# Dirigent protein (ZEAMMB73_Zm00001d019312) in Zea mays

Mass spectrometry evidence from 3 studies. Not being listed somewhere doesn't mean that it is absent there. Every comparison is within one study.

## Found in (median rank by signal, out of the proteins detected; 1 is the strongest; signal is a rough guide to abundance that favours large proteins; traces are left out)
  root (Zea mays with Herbaspirillum seropedicae) | no. 78 of 1000 (1 study)
  root | no. 560 of 2200 (1 study)
  leaf | no. 800 of 1700 (1 study)

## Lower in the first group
  water stress vs well-watered [leaves of drought-sensitive popcorn inbred line L61 (Zea mays var. everta)]: 12-fold (n=3)